== His-Glu ==

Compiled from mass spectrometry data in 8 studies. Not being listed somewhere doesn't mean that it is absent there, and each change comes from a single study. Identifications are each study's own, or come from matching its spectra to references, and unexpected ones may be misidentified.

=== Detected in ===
- small intestine contents (Mus musculus): 2 studies
- whole animal (Caenorhabditis elegans): 1 study
- jejunum lumen (Homo sapiens): 1 study
- intestinal lumen (Homo sapiens): 1 study
- stool (Homo sapiens): 1 study
- IMR-90 cells (Homo sapiens): 1 study
- blood plasma (Mus musculus): 1 study
- cecal contents (Mus musculus): 1 study
- cecal contents (Mus musculus with Eggerthella lenta): 1 study
- large intestine contents (Mus musculus): 1 study
- large intestine contents (Mus musculus with Eggerthella lenta): 1 study
- small intestine contents (Mus musculus with Eggerthella lenta): 1 study
- hippocampus (Rattus norvegicus): 1 study